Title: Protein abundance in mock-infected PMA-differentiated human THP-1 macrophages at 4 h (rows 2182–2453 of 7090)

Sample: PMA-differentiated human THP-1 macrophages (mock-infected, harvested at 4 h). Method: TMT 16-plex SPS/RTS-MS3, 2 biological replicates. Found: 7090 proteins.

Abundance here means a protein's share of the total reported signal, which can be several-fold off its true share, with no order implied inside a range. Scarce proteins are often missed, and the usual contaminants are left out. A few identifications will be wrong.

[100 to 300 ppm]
L-aminoadipate-semialdehyde dehydrogenase-phosphopantetheinyl transferase (AASDHPPT) [Q9NRN7]; Protein AATF (AATF) [Q9NY61]; Palmitoyl-protein thioesterase ABHD10, mitochondrial (ABHD10) [Q9NUJ1]; Acetyl-CoA acetyltransferase, cytosolic (ACAT2) [Q9BWD1]; Golgi resident protein GCP60 (ACBD3) [Q9H3P7]; Cytosolic acyl coenzyme A thioester hydrolase (ACOT7) [O00154]; Prostatic acid phosphatase (ACP3) [P15309]; AF4/FMR2 family member 4 (AFF4) [Q9UHB7]; Adenosylhomocysteinase 3 (AHCYL2) [Q96HN2]; Aflatoxin B1 aldehyde reductase member 2 (AKR7A2) [O43488]; RAC-beta serine/threonine-protein kinase (AKT2) [P31751]; Ankyrin repeat domain-containing protein 27 (ANKRD27) [Q96NW4].
Serine/threonine-protein phosphatase 6 regulatory ankyrin repeat subunit B (ANKRD44) [Q8N8A2]; Acidic leucine-rich nuclear phosphoprotein 32 family member E (ANP32E) [Q9BTT0]; AP-3 complex subunit beta-2 (AP3B2) [Q13367]; ADP-ribosylation factor GTPase-activating protein 2 (ARFGAP2) [Q8N6H7]; Rho GTPase-activating protein 30 (ARHGAP30) [Q7Z6I6]; E3 ubiquitin-protein ligase ARIH1 (ARIH1) [Q9Y4X5]; ADP-ribosylation factor-like protein 1 (ARL1) [P40616]; Asparagine synthetase [glutamine-hydrolyzing] (ASNS) [P08243]; Sarcoplasmic/endoplasmic reticulum calcium ATPase 3 (ATP2A3) [Q93084]; ATP synthase F(1) complex subunit delta, mitochondrial (ATP5F1D) [P30049]; Transcriptional regulator ATRX (ATRX) [P46100]; BRCA2 and CDKN1A-interacting protein (BCCIP) [Q9P287].
Protein bicaudal D homolog 1 (BICD1) [Q96G01]; Bromodomain-containing protein 2 (BRD2) [P25440]; BRO1 domain-containing protein BROX (BROX) [Q5VW32]; Ester hydrolase C11orf54 (C11orf54) [Q9H0W9]; Splicing factor C9orf78 (C9orf78) [Q9NZ63]; Calcium/calmodulin-dependent protein kinase type 1D (CAMK1D) [Q8IU85]; Histone-arginine methyltransferase CARM1 (CARM1) [Q86X55]; Carbonyl reductase [NADPH] 3 (CBR3) [O75828]; Coiled-coil and C2 domain-containing protein 1B (CC2D1B) [Q5T0F9]; Coiled-coil domain-containing protein 90B, mitochondrial (CCDC90B) [Q9GZT6]; Pre-mRNA-processing factor 17 (CDC40) [O60508]; Cyclin-dependent kinase 11B (CDK11B) [P21127].
CDKN2A-interacting protein (CDKN2AIP) [Q9NXV6]; Cell migration-inducing and hyaluronan-binding protein (CEMIP) [Q8WUJ3]; Charged multivesicular body protein 1a (CHMP1A) [Q9HD42]; Cold-inducible RNA-binding protein (CIRBP) [Q14011]; CAP-Gly domain-containing linker protein 2 (CLIP2) [Q9UDT6]; Clathrin light chain A (CLTA) [P09496]; Cap-specific mRNA (nucleoside-2'-O-)-methyltransferase 1 (CMTR1) [Q8N1G2]; CCR4-NOT transcription complex subunit 9 (CNOT9) [Q92600]; Coilin (COIL) [P38432]; Crk-like protein (CRKL) [P46109]; Crooked neck-like protein 1 (CRNKL1) [Q9BZJ0]; Casein kinase I isoform epsilon (CSNK1E) [P49674].
Cysteine and glycine-rich protein 1 (CSRP1) [P21291]; CTP synthase 2 (CTPS2) [Q9NRF8]; Dipeptidyl peptidase 1 (CTSC) [P53634]; Cytochrome P450 20A1 (CYP20A1) [Q6UW02]; DAZ-associated protein 1 (DAZAP1) [Q96EP5]; mRNA-decapping enzyme 1A (DCP1A) [Q9NPI6]; ATP-dependent RNA helicase DDX3Y (DDX3Y) [O15523]; Density-regulated protein (DENR) [O43583]; Pre-mRNA-splicing factor ATP-dependent RNA helicase PRP16 (DHX38) [Q92620]; tRNA-dihydrouridine(47) synthase [NAD(P)(+)]-like (DUS3L) [Q96G46]; Dynein light chain 2, cytoplasmic (DYNLL2) [Q96FJ2]; Dynein light chain roadblock-type 1 (DYNLRB1) [Q9NP97].
Probable rRNA-processing protein EBP2 (EBNA1BP2) [Q99848]; Extracellular matrix protein 1 (ECM1) [Q16610]; ER degradation-enhancing alpha-mannosidase-like protein 2 (EDEM2) [Q9BV94]; Selenocysteine-specific elongation factor (EEFSEC) [P57772]; Probable RNA-binding protein EIF1AD (EIF1AD) [Q8N9N8]; Eukaryotic translation initiation factor 1A, X-chromosomal (EIF1AX) [P47813]; Eukaryotic translation initiation factor 1b (EIF1B) [O60739]; Eukaryotic translation initiation factor 2D (EIF2D) [P41214]; Eukaryotic translation initiation factor 6 (EIF6) [P56537]; ELAV-like protein 1 (ELAVL1) [Q15717]; ER membrane protein complex subunit 3 (EMC3) [Q9P0I2]; Endoplasmic reticulum membrane protein complex subunit 7 (EMC7) [Q9NPA0].
E1A-binding protein p400 (EP400) [Q96L91]; Bifunctional epoxide hydrolase 2 (EPHX2) [P34913]; Epsin-1 (EPN1) [Q9Y6I3]; Epidermal growth factor receptor kinase substrate 8 (EPS8) [Q12929]; ELKS/Rab6-interacting/CAST family member 1 (ERC1) [Q8IUD2]; Protein FAM50A (FAM50A) [Q14320]; Fructose-1,6-bisphosphatase 1 (FBP1) [P09467]; F-box/LRR-repeat protein 18 (FBXL18) [Q96ME1]; Flap endonuclease 1 (FEN1) [P39748]; Formin-binding protein 4 (FNBP4) [Q8N3X1]; Forkhead box protein K1 (FOXK1) [P85037]; FYVE and coiled-coil domain-containing protein 1 (FYCO1) [Q9BQS8].
Large ribosomal subunit protein mL64 (GADD45GIP1) [Q8TAE8]; Glutamine amidotransferase-like class 1 domain-containing protein 3, mitochondrial (GATD3) [P0DPI2]; GRIP and coiled-coil domain-containing protein 1 (GCC1) [Q96CN9]; Ribosome-releasing factor 2, mitochondrial (GFM2) [Q969S9]; Glomulin (GLMN) [Q92990]; Glutamine synthetase (GLUL) [P15104]; Guanine nucleotide-binding protein G(i) subunit alpha-2 (GNAI2) [P04899]; Golgin subfamily A member 5 (GOLGA5) [Q8TBA6]; Aspartate aminotransferase, cytoplasmic (GOT1) [P17174]; G-patch domain and KOW motifs-containing protein (GPKOW) [Q92917]; G protein-regulated inducer of neurite outgrowth 3 (GPRIN3) [Q6ZVF9]; Glutathione peroxidase 7 (GPX7) [Q96SL4].
GTP-binding protein 10 (GTPBP10) [A4D1E9]; Histone H2A.V (H2AZ2) [Q71UI9]; Histone acetyltransferase type B catalytic subunit (HAT1) [O14929]; HAUS augmin-like complex subunit 4 (HAUS4) [Q9H6D7]; Hepatoma-derived growth factor-related protein 2 (HDGFL2) [Q7Z4V5]; Beta-hexosaminidase subunit alpha (HEXA) [P06865]; 3-hydroxyisobutyrate dehydrogenase, mitochondrial (HIBADH) [P31937]; HLA class I histocompatibility antigen, A alpha chain (HLA-A) [P04439]; Histamine N-methyltransferase (HNMT) [P50135]; HCLS1-binding protein 3 (HS1BP3) [Q53T59]; Estradiol 17-beta-dehydrogenase 11 (HSD17B11) [Q8NBQ5]; Intercellular adhesion molecule 1 (ICAM1) [P05362].
Integrator complex subunit 12 (INTS12) [Q96CB8]; Inositol 1,4,5-triphosphate receptor associated 2 (IRAG2) [Q12912]; Insulin receptor substrate 2 (IRS2) [Q9Y4H2]; Iron-sulfur cluster assembly enzyme ISCU (ISCU) [Q9H1K1]; Integral membrane protein 2B (ITM2B) [Q9Y287]; Kinesin-like protein KIF13B (KIF13B) [Q9NQT8]; Kinesin-like protein KIF1C (KIF1C) [O43896]; Importin subunit alpha-3 (KPNA4) [O00629]; Ragulator complex protein LAMTOR1 (LAMTOR1) [Q6IAA8]; Ribosomal biogenesis protein LAS1L (LAS1L) [Q9Y4W2]; Lymphocyte cytosolic protein 2 (LCP2) [Q13094]; LIM domain and actin-binding protein 1 (LIMA1) [Q9UHB6].
LIM domain-containing protein 1 (LIMD1) [Q9UGP4]; Lon protease homolog 2, peroxisomal (LONP2) [Q86WA8]; E3 ubiquitin-protein ligase LRSAM1 (LRSAM1) [Q6UWE0]; Mesencephalic astrocyte-derived neurotrophic factor (MANF) [P55145]; Dual specificity mitogen-activated protein kinase kinase 1 (MAP2K1) [Q02750]; Dual specificity mitogen-activated protein kinase kinase 3 (MAP2K3) [P46734]; MAP kinase-activated protein kinase 3 (MAPKAPK3) [Q16644]; Methionine adenosyltransferase 2 subunit beta (MAT2B) [Q9NZL9]; Mediator of RNA polymerase II transcription subunit 15 (MED15) [Q96RN5]; [F-actin]-monooxygenase MICAL3 (MICAL3) [Q7RTP6]; Macrophage migration inhibitory factor (MIF) [P14174]; Mitochondrial intermediate peptidase (MIPEP) [Q99797].
Corrinoid adenosyltransferase MMAB (MMAB) [Q96EY8]; Interstitial collagenase (MMP1) [P03956]; MOB kinase activator 3A (MOB3A) [Q96BX8]; Mortality factor 4-like protein 1 (MORF4L1) [Q9UBU8]; DNA-3-methyladenine glycosylase (MPG) [P29372]; Myosin phosphatase Rho-interacting protein (MPRIP) [Q6WCQ1]; DNA mismatch repair protein Msh3 (MSH3) [P20585]; DNA mismatch repair protein Msh6 (MSH6) [P52701]; Methylenetetrahydrofolate reductase (NADPH) (MTHFR) [P42898]; Myosin light chain 6B (MYL6B) [P14649]; N-alpha-acetyltransferase 25, NatB auxiliary subunit (NAA25) [Q14CX7]; Neurochondrin (NCDN) [Q9UBB6].
BOS complex subunit NCLN (NCLN) [Q969V3]; Nuclear receptor corepressor 1 (NCOR1) [O75376]; NADH dehydrogenase [ubiquinone] 1 alpha subcomplex subunit 9, mitochondrial (NDUFA9) [Q16795]; Complex I intermediate-associated protein 30, mitochondrial (NDUFAF1) [Q9Y375]; NADH-ubiquinone oxidoreductase 75 kDa subunit, mitochondrial (NDUFS1) [P28331]; NADH dehydrogenase [ubiquinone] iron-sulfur protein 3, mitochondrial (NDUFS3) [O75489]; NADH dehydrogenase [ubiquinone] flavoprotein 3, mitochondrial (NDUFV3) [P56181]; Negative elongation factor A (NELFA) [Q9H3P2]; Nucleolar protein 8 (NOL8) [Q76FK4]; Glucocorticoid receptor (NR3C1) [P04150]; Nuclear receptor-binding protein (NRBP1) [Q9UHY1]; Diphosphoinositol polyphosphate phosphohydrolase 1 (NUDT3) [O95989].
Inositol polyphosphate 5-phosphatase OCRL (OCRL) [Q01968]; 5-oxoprolinase (OPLAH) [O14841]; Origin recognition complex subunit 5 (ORC5) [O43913]; Ubiquitin thioesterase otulin (OTULIN) [Q96BN8]; Phosphoprotein associated with glycosphingolipid-enriched microdomains 1 (PAG1) [Q9NWQ8]; p21-activated protein kinase-interacting protein 1 (PAK1IP1) [Q9NWT1]; Poly(A)-specific ribonuclease PARN (PARN) [O95453]; PAX3- and PAX7-binding protein 1 (PAXBP1) [Q9Y5B6]; Protein PAXX (PAXX) [Q9BUH6]; Programmed cell death protein 5 (PDCD5) [O14737]; 2',5'-phosphodiesterase 12 (PDE12) [Q6L8Q7]; Pyridoxal-dependent decarboxylase domain-containing protein 1 (PDXDC1) [Q6P996].
PDZ domain-containing protein 8 (PDZD8) [Q8NEN9]; Xaa-Pro dipeptidase (PEPD) [P12955]; Prefoldin subunit 2 (PFDN2) [Q9UHV9]; Pleckstrin homology-like domain family A member 1 (PHLDA1) [Q8WV24]; Phosphatidylinositol 4,5-bisphosphate 3-kinase catalytic subunit gamma isoform (PIK3CG) [P48736]; Phosphatidylinositol 5-phosphate 4-kinase type-2 beta (PIP4K2B) [P78356]; Urokinase-type plasminogen activator (PLAU) [P00749]; Protein PML (PML) [P29590]; POTE ankyrin domain family member F (POTEF) [A5A3E0]; Liprin-alpha-1 (PPFIA1) [Q13136]; Peptidyl-prolyl cis-trans isomerase-like 4 (PPIL4) [Q8WUA2]; Nuclear inhibitor of protein phosphatase 1 (PPP1R8) [Q12972].
Serine/threonine-protein phosphatase 2A catalytic subunit alpha isoform (PPP2CA) [P67775]; Serine/threonine-protein phosphatase 4 regulatory subunit 3A (PPP4R3A) [Q6IN85]; Peptidylprolyl isomerase domain and WD repeat-containing protein 1 (PPWD1) [Q96BP3]; Prolyl endopeptidase-like (PREPL) [Q4J6C6]; Ribose-phosphate pyrophosphokinase 1 (PRPS1) [P60891]; Proteasome subunit alpha type-2 (PSMA2) [P25787]; Proteasome subunit beta type-10 (PSMB10) [P40306]; Proteasome subunit beta type-8 (PSMB8) [P28062]; Proteasome activator complex subunit 3 (PSME3) [P61289]; Proteasome activator complex subunit 4 (PSME4) [Q14997]; Receptor-type tyrosine-protein phosphatase kappa (PTPRK) [Q15262]; Pumilio homolog 1 (PUM1) [Q14671].
Periodic tryptophan protein 2 homolog (PWP2) [Q15269]; Partner of Y14 and mago (PYM1) [Q9BRP8]; Ras-related protein Rab-10 (RAB10) [P61026]; Ras-related protein Rab-21 (RAB21) [Q9UL25]; RPA-related protein RADX (RADX) [Q6NSI4]; RAS guanyl-releasing protein 2 (RASGRP2) [Q7LDG7]; RNA-binding protein 10 (RBM10) [P98175]; RNA-binding protein 15 (RBM15) [Q96T37]; Regulator of chromosome condensation (RCC1) [P18754]; Receptor-interacting serine/threonine-protein kinase 2 (RIPK2) [O43353]; Ribonuclease H2 subunit A (RNASEH2A) [O75792]; E3 ubiquitin-protein ligase BRE1B (RNF40) [O75150].
Protein XRP2 (RP2) [O75695]; Large ribosomal subunit protein uL11 (RPL12) [P30050]; Large ribosomal subunit protein eL22 (RPL22) [P35268]; Large ribosomal subunit protein uL15 (RPL27A) [P46776]; Large ribosomal subunit protein eL42 (RPL36A) [P83881]; Ribosomal protein uL30-like (RPL7L1) [Q6DKI1]; Large ribosomal subunit protein P1 (RPLP1) [P05386]; Regulation of nuclear pre-mRNA domain-containing protein 2 (RPRD2) [Q5VT52]; Small ribosomal subunit protein uS11 (RPS14) [P62263]; Regulatory-associated protein of mTOR (RPTOR) [Q8N122]; Remodeling and spacing factor 1 (RSF1) [Q96T23]; Scaffold attachment factor B1 (SAFB) [Q15424].
Protein SCAF11 (SCAF11) [Q99590]; Semaphorin-7A (SEMA7A) [O75326]; Neuronal-specific septin-3 (SEPTIN3) [Q9UH03]; Septin-8 (SEPTIN8) [Q92599]; Serpin B10 (SERPINB10) [P48595]; 14-3-3 protein sigma (SFN) [P31947]; Sideroflexin-1 (SFXN1) [Q9H9B4]; Sphingosine-1-phosphate lyase 1 (SGPL1) [O95470]; Small glutamine-rich tetratricopeptide repeat-containing protein alpha (SGTA) [O43765]; SH3 and PX domain-containing protein 2A (SH3PXD2A) [Q5TCZ1]; Nucleotide exchange factor SIL1 (SIL1) [Q9H173]; Schlafen family member 5 (SLFN5) [Q08AF3].
SAFB-like transcription modulator (SLTM) [Q9NWH9]; SWI/SNF-related matrix-associated actin-dependent regulator of chromatin subfamily A-like protein 1 (SMARCAL1) [Q9NZC9]; SWI/SNF complex subunit SMARCC1 (SMARCC1) [Q92922]; Spastin (SPAST) [Q9UBP0]; Spatacsin (SPG11) [Q96JI7]; Maspardin (SPG21) [Q9NZD8]; SURP and G-patch domain-containing protein 2 (SUGP2) [Q8IX01]; Transforming acidic coiled-coil-containing protein 2 (TACC2) [O95359]; TBC1 domain family member 1 (TBC1D1) [Q86TI0]; TBC1 domain family member 5 (TBC1D5) [Q92609]; FAST kinase domain-containing protein 4 (TBRG4) [Q969Z0]; Alpha-globin transcription factor CP2 (TFCP2) [Q12800].
TIP41-like protein (TIPRL) [O75663]; Transmembrane emp24 domain-containing protein 2 (TMED2) [Q15363]; Transmembrane emp24 domain-containing protein 5 (TMED5) [Q9Y3A6]; Tumor necrosis factor alpha-induced protein 8 (TNFAIP8) [O95379]; TRAF2 and NCK-interacting protein kinase (TNIK) [Q9UKE5]; Pachytene checkpoint protein 2 homolog (TRIP13) [Q15645]; tRNA (guanine(26)-N(2))-dimethyltransferase (TRMT1) [Q9NXH9]; Twinfilin-1 (TWF1) [Q12792]; Ubiquitin-associated protein 1 (UBAP1) [Q9NZ09]; Ubiquitin-associated protein 2 (UBAP2) [Q5T6F2]; Ubiquitin-conjugating enzyme E2 variant 2 (UBE2V2) [Q15819]; Ubiquitin recognition factor in ER-associated degradation protein 1 (UFD1) [Q92890].
Vesicle transport protein USE1 (USE1) [Q9NZ43]; Ubiquitin carboxyl-terminal hydrolase 11 (USP11) [P51784]; Ubiquitin carboxyl-terminal hydrolase 25 (USP25) [Q9UHP3]; Ubiquitin carboxyl-terminal hydrolase 39 (USP39) [Q53GS9]; U3 small nucleolar RNA-associated protein 15 homolog (UTP15) [Q8TED0]; U3 small nucleolar RNA-associated protein 4 homolog (UTP4) [Q969X6]; Guanine nucleotide exchange factor VAV2 (VAV2) [P52735]; Intermembrane lipid transfer protein VPS13A (VPS13A) [Q96RL7]; Vacuolar protein sorting-associated protein 16 homolog (VPS16) [Q9H269]; Vacuolar protein sorting-associated protein 41 homolog (VPS41) [P49754]; WD repeat-containing protein 47 (WDR47) [O94967]; WD repeat-containing protein 5 (WDR5) [P61964].
WD repeat-containing protein 70 (WDR70) [Q9NW82]; WD repeat-containing protein 82 (WDR82) [Q6UXN9]; WD repeat-containing protein 91 (WDR91) [A4D1P6]; Protein Wiz (WIZ) [O95785]; Pre-mRNA-splicing regulator WTAP (WTAP) [Q15007]; Tyrosine--tRNA ligase, mitochondrial (YARS2) [Q9Y2Z4]; Zinc finger CCCH domain-containing protein 7A (ZC3H7A) [Q8IWR0]; Protein zwilch homolog (ZWILCH) [Q9H900].